# RHTO_07007 Capsular associated protein, glycosyltransferase family 90 protein, Rhodotorula toruloides

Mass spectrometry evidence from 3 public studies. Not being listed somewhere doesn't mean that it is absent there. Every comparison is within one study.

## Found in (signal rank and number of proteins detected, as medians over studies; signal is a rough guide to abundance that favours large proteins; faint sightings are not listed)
* cultured cells: #1700 of 3000 (2 studies, 1500 to 1900)

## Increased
* Rhodotorula toruloides CCT 7815 cells grown in batch bioreactors in chemically defined mineral medium; xylose vs glucose as carbon source, exponential phase: 6.3× (n=2)

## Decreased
* Rhodotorula toruloides cells grown on xylose in batch bioreactors; 120 h stationary phase vs 48 h exponential phase: 1.5× (n=3)
* Rhodotorula toruloides cells grown on xylose in batch bioreactors; 168 h late stationary phase vs 48 h exponential phase: 1.5× (n=3)